## SLC51B – Organic solute transporter subunit beta in Homo sapiens

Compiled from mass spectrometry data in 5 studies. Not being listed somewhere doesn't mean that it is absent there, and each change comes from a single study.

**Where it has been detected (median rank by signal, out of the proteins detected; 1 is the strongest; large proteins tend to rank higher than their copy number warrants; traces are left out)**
• colon organoids; no. 1300 of 6800 (1 study)
• jejunal enterocytes; no. 1400 of 6200 (1 study)
• jejunal mucosa; no. 2000 of 6400 (1 study)
• ileum; no. 1800 of 3500 (1 study)
• jejunal enteroids; no. 3700 of 6700 (1 study)
• Huh7 cells; no. 5000 of 7400 (1 study)

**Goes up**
• apical-out suspension culture vs Matrigel culture, both in differentiation medium for 6 days — human jejunal enteroids derived from adult stem cells — 4.7-fold (n=4)
• IFN-γ (48 h) vs no IFN-γ, both with negative control siRNA — human NCI-H1944 lung adenocarcinoma cells — 1.5-fold (n=3)

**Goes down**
• IFN-γ (24 h) vs no IFN-γ, both with negative control siRNA — human NCI-H1944 lung adenocarcinoma cells — 1.3-fold (n=3)